== At4g28780 – GDSL esterase/lipase At4g28780 in Arabidopsis thaliana ==

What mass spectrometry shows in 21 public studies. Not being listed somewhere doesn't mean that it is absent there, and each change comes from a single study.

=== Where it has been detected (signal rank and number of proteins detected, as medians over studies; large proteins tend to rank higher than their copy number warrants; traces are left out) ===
- leaf trichomes; rank 85 of 940 (1 study)
- whole plant; rank 1400 of 7300 (2 studies, 770 to 2000)
- rosette; rank 1400 of 4600 (2 studies, 1200 to 1500)
- leaf; rank 1400 of 3200 (3 studies, 590 to 1400)
- shoot; rank 2300 of 4100 (4 studies, 2000 to 2700)
- seedling; rank 2800 of 5200 (8 studies, middle half 2300 to 3200)
- seed; rank 5300 of 7800 (1 study)

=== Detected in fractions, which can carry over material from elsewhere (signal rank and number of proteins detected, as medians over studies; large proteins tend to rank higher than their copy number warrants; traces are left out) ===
- leaf, cell wall; rank 410 of 2300 (1 study)

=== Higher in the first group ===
- whole seedlings of Arabidopsis thaliana Col-0 grown 3 days in the dark; 48 h white light vs 0 h (etiolated): 2-fold (n=3)
- whole seedlings of Arabidopsis thaliana Col-0 grown 3 days in the dark; 72 h white light vs 0 h (etiolated): 2-fold (n=3)
- whole seedlings of Arabidopsis thaliana Col-0 grown 3 days in the dark; 96 h white light vs 0 h (etiolated): 1.9-fold (n=3)

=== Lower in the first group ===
- Arabidopsis thaliana plants; carbon starvation vs control with carbon, in atg5 knockout: 2.9-fold (n=4)
- Arabidopsis thaliana plants; carbon starvation vs control with carbon, in atg8 nine-gene mutant: 2.9-fold (n=4)
- Arabidopsis thaliana plants; nitrogen starvation vs control with nitrogen, in atg8 nine-gene mutant: quantified only in atg8 control (n=4)

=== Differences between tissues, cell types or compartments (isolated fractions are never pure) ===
- Arabidopsis thaliana; purified trichomes vs trichome-depleted leaf: quantified only in Purified trichomes (n=4)